# Protein composition of bronchoalveolar lavage fluid from healthy adult mice

Bronchoalveolar lavage fluid was collected by washing the lungs of healthy adult mice. It samples the lung lining fluid, the protein-, lipid- and mucin-rich layer that inhaled particles meet first. In this study the fluid was the source material for forming a protein corona on titanium dioxide nanoparticles; this page describes the lavage fluid itself, before any contact with particles.

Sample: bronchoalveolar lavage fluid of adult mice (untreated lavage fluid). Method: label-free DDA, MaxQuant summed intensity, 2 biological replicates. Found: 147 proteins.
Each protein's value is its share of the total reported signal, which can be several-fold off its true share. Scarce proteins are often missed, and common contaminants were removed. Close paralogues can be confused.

rank	gene_name	accession	protein	amount (ppm)	detected_in
1	Alb	P07724	Albumin	840000	2/2
2	Tf	Q921I1	Serotransferrin	49000	2/2
3	Hbb-b1	P02088	Hemoglobin subunit beta-1	35000	2/2
4	Serpina3k	P07759	Serine protease inhibitor A3K	15000	2/2
5	Serpina1a	P07758	Alpha-1-antitrypsin 1-1	14000	2/2
6	Hba	P01942	Hemoglobin subunit alpha	7300	2/2
7	Lyz2	P08905	Lysozyme C-2	6100	2/2
8	Serpina1d	Q00897	Alpha-1-antitrypsin 1-4	5100	2/2
9	Chil3	O35744	Chitinase-like protein 3	4400	2/2
10	Serpina1e	Q00898	Alpha-1-antitrypsin 1-5	3500	2/2
11	Hpx	Q91X72	Hemopexin	2800	2/2
12	Hp	Q61646	Haptoglobin	2300	2/2
13	Gstm1	P10649	Glutathione S-transferase Mu 1	1600	2/2
14	Ttr	P07309	Transthyretin	1400	2/2
15	Prdx6	O08709	Peroxiredoxin-6	1300	1/2
16	C3	P01027	Complement C3	1300	2/2
17	Mup1	P11588	Major urinary protein 1	1300	2/2
18	Selenbp1/Selenbp2	P17563	Methanethiol oxidase	1200	2/2
19	Ces1c	P23953	Carboxylesterase 1C	1100	2/2
20	C5	P06684	Complement C5	1000	2/2
21	Pzp	Q61838	Pregnancy zone protein	880	2/2
22	Scgb1a1	Q06318	Uteroglobin	850	1/2
23	Aldh1a1	P24549	Aldehyde dehydrogenase 1A1	790	2/2
24	Chi3l1	Q61362	Chitinase-3-like protein 1	700	2/2
25	Mug1	P28665	Murinoglobulin-1	670	2/2
26	Actg1/Actb	P63260	Actin, cytoplasmic 2	640	2/2
27	Gc	P21614	Vitamin D-binding protein	600	2/2
28	Serpinc1	P32261	Antithrombin-III	530	1/2
29	Gsto1	O09131	Glutathione S-transferase omega-1	520	2/2
30	Bpifa1	P97361	BPI fold-containing family A member 1	320	2/2
31	Gsn	P13020	Gelsolin	210	2/2
32	Fgg	Q8VCM7	Fibrinogen gamma chain	190	1/2
33	Dstn	Q9R0P5	Destrin	180	1/2
34	Fga	E9PV24	Fibrinogen alpha chain	170	2/2
35	Tuba1b	P05213	Tubulin alpha-1B chain	140	2/2
36	Ywhaz	P63101	14-3-3 protein zeta/delta	140	1/2
37	Kng1	O08677	Kininogen-1	120	2/2
38	Pgk1	P09411	Phosphoglycerate kinase 1	110	1/2
39	Serpina1b	P22599	Alpha-1-antitrypsin 1-2	110	2/2
40	Inhca	Q9DBD0	Inhibitor of carbonic anhydrase	100	1/2
41	Gapdh	P16858	Glyceraldehyde-3-phosphate dehydrogenase	100	1/2
42	Pkm	P52480	Pyruvate kinase PKM	99	2/2
43	Rnase4	Q9JJH1	Ribonuclease 4	98	1/2
44	Tpi1	P17751	Triosephosphate isomerase	94	2/2
45	Cfd	P03953	Complement factor D	86	2/2
46	Idh1	O88844	Isocitrate dehydrogenase [NADP] cytoplasmic	85	1/2
47	Ighm	P01872	Immunoglobulin heavy constant mu	84	2/2
48	Ldha	P06151	L-lactate dehydrogenase A chain	75	2/2
49	Pfn1	P62962	Profilin-1	75	1/2
50	Fgb	Q8K0E8	Fibrinogen beta chain	74	1/2
51	Cfh	P06909	Complement factor H	70	2/2
52	Ywhae	P62259	14-3-3 protein epsilon	68	2/2
53	Bpifb1	Q61114	BPI fold-containing family B member 1	67	1/2
54	Serpinf2	Q61247	Alpha-2-antiplasmin	64	1/2
55	Cbr2	P08074	Carbonyl reductase [NADPH] 2	62	2/2
56	Ager	Q62151	Advanced glycosylation end product-specific receptor	58	2/2
57	Lifr	P42703	Leukemia inhibitory factor receptor	54	1/2
58	C4b	P01029	Complement C4-B	53	2/2
59	Vtn	P29788	Vitronectin	51	1/2
60	Obp1a	Q9D3H2	Odorant-binding protein 1a	51	2/2
61	Hsp90aa1	P07901	Heat shock protein HSP 90-alpha	51	2/2
62	F12	Q80YC5	Coagulation factor XII	51	2/2
63	Plg	P20918	Plasminogen	48	1/2
64	F2	P19221	Prothrombin	39	2/2
65	Msn	P26041	Moesin	37	2/2
66	Arpc4	P59999	Actin-related protein 2/3 complex subunit 4	36	1/2
67	Aldoa	P05064	Fructose-bisphosphate aldolase A	35	2/2
68	C9	P06683	Complement component C9	35	2/2
69	Adh7	Q64437	All-trans-retinol dehydrogenase [NAD(+)] ADH7	33	1/2
70	Apoc1	P34928	Apolipoprotein C-I	33	1/2
71	Ctsc	P97821	Dipeptidyl peptidase 1	31	1/2
72	Anxa5	P48036	Annexin A5	29	1/2
73	Ca2	P00920	Carbonic anhydrase 2	27	1/2
74	Ighg1	P01868	Ig gamma-1 chain C region secreted form	24	2/2
75	Actn1	Q7TPR4	Alpha-actinin-1	22	1/2
76	Plxdc2	Q9DC11	Plexin domain-containing protein 2	22	1/2
77	Nrp1	P97333	Neuropilin-1	20	1/2
78	Hnrnpa3	Q8BG05	Heterogeneous nuclear ribonucleoprotein A3	20	1/2
79	Psmb6	Q60692	Proteasome subunit beta type-6	19	1/2
80	Ftl1	P29391	Ferritin light chain 1	19	1/2
81	Nktr	P30415	NK-tumor recognition protein	18	1/2
82	Scgb3a2	Q920H1	Secretoglobin family 3A member 2	18	1/2
83	Itih1	Q61702	Inter-alpha-trypsin inhibitor heavy chain H1	16	2/2
84	Slc6a14	Q9JMA9	Sodium- and chloride-dependent neutral and basic amino acid transporter B(0+)	16	1/2
85	Serpina6	Q06770	Corticosteroid-binding globulin	16	1/2
86	Cp	Q61147	Ceruloplasmin	15	1/2
87	Ckb	Q04447	Creatine kinase B-type	14	1/2
88	Psmb1	O09061	Proteasome subunit beta type-1	14	1/2
89	Cbr1	P48758	Carbonyl reductase [NADPH] 1	13	1/2
90	Ca3	P16015	Carbonic anhydrase 3	11	1/2
91	Azgp1	Q64726	Zinc-alpha-2-glycoprotein	11	1/2
92	Serpina3n	Q91WP6	Serine protease inhibitor A3N	11	1/2
93	Ehd2	Q8BH64	EH domain-containing protein 2	11	1/2
94	Coro1c	Q9WUM4	Coronin-1C	9.5	1/2
95	Serpind1	P49182	Heparin cofactor 2	8.2	1/2
96	H2-Q10	P01898	H-2 class I histocompatibility antigen, Q10 alpha chain	8.1	1/2
97	Ttll7	A4Q9F0	Tubulin polyglutamylase TTLL7	7.7	1/2
98	Sftpb	P50405	Pulmonary surfactant-associated protein B	7.7	1/2
99	Slc3a2	P10852	Amino acid transporter heavy chain SLC3A2	7.6	1/2
100	Lcp1	Q61233	Plastin-2	7.5	1/2
101	Npc2	Q9Z0J0	NPC intracellular cholesterol transporter 2	7.3	1/2
102	Asah1	Q9WV54	Acid ceramidase	7	1/2
103	Amy2a5	P00688	Pancreatic alpha-amylase 2a5	6.9	1/2
104	Ptgr1	Q91YR9	Prostaglandin reductase 1	6.8	1/2
105	Got1	P05201	Aspartate aminotransferase, cytoplasmic	6.7	1/2
106	Il18r1	Q61098	Interleukin-18 receptor 1	6.4	1/2
107	Capza1	P47753	F-actin-capping protein subunit alpha-1	6.2	1/2
108	Mup20	Q5FW60	Major urinary protein 20	6.2	1/2
109	Gstp1/Gstp2	P19157	Glutathione S-transferase P 1	6.1	1/2
110	Cap1	P40124	Adenylyl cyclase-associated protein 1	6.1	1/2
111	Gpx4	O70325	Phospholipid hydroperoxide glutathione peroxidase GPX4	5.9	1/2
112	Cat	P24270	Catalase	5.9	1/2
113	Rpl6	P47911	Large ribosomal subunit protein eL6	5.6	1/2
114	Mst1	P26928	Hepatocyte growth factor-like protein	5.5	1/2
115	C2	P21180	Complement C2	5.4	1/2
116	Cdh1	P09803	Cadherin-1	5.3	1/2
117	Ltf	P08071	Lactotransferrin	5.3	1/2
118	Igfals	P70389	Insulin-like growth factor-binding protein complex acid labile subunit	5.2	1/2
119	Mdh1	P14152	Malate dehydrogenase, cytoplasmic	5.1	1/2
120	Ran/Rasl2-9	P62827	GTP-binding nuclear protein Ran	5	1/2
121	F10	O88947	Coagulation factor X	4.7	1/2
122	Fth1	P09528	Ferritin heavy chain	4.3	1/2
123	Pnp	P23492	Purine nucleoside phosphorylase	4.3	1/2
124	Myh14	Q6URW6	Myosin-14	4.3	1/2
125	Prep	Q9QUR6	Prolyl endopeptidase	4	1/2
126	Anxa4	P97429	Annexin A4	3.9	1/2
127	Vcp	Q01853	Transitional endoplasmic reticulum ATPase	3.7	1/2
128	Ppp2ca/Ppp2cb	P63330	Serine/threonine-protein phosphatase 2A catalytic subunit alpha isoform	3.5	1/2
129	Fn1	P11276	Fibronectin	3.4	1/2
130	Galk1	Q9R0N0	Galactokinase	3.3	1/2
131	Psma4	Q9R1P0	Proteasome subunit alpha type-4	3.2	1/2
132	Itpa	Q9D892	Inosine triphosphate pyrophosphatase	3	1/2
133	Isyna1	Q9JHU9	Inositol-3-phosphate synthase 1	3	1/2
134	C8b	Q8BH35	Complement component C8 beta chain	2.9	1/2
135	Fmo2	Q8K2I3	Dimethylaniline monooxygenase [N-oxide-forming] 2	2.8	1/2
136	Klkb1	P26262	Plasma kallikrein	2.8	1/2
137	Pccb	Q99MN9	Propionyl-CoA carboxylase beta chain, mitochondrial	2.7	1/2
138	Vcl	Q64727	Vinculin	2.5	1/2
139	Eef2	P58252	Elongation factor 2	2.4	1/2
140	Ywhag	P61982	14-3-3 protein gamma	1.7	1/2
141	Nucb1	Q02819	Nucleobindin-1	1.6	1/2
142	Atp5f1b	P56480	ATP synthase F(1) complex catalytic subunit beta, mitochondrial	1.5	1/2
143	Rpn1	Q91YQ5	Dolichyl-diphosphooligosaccharide--protein glycosyltransferase subunit 1	1.5	1/2
144	Itgb2	P11835	Integrin beta-2	0.49	1/2
145	Serpina3m	Q03734	Serine protease inhibitor A3M	0.4	1/2
146	Brwd3/Fbl/Col17a1	A2AHJ4	Bromodomain and WD repeat-containing protein 3	0.29	1/2
147	Ctss	O70370	Cathepsin S	0.22	1/2

Values are each protein's share of the summed intensity, not absolute amounts. Serum-derived proteins dominate, led by albumin, serotransferrin, several alpha-1-antitrypsin isoforms, hemopexin and haptoglobin, as expected for lavage fluid. Airway and lung-resident cell proteins also appear: uteroglobin (club cell secretory protein), BPI fold-containing A1, the largely macrophage-derived lysozyme C-2 and the macrophage-associated chitinase-like protein 3. The hemoglobin chains near the top most likely reflect some blood entering the lavage.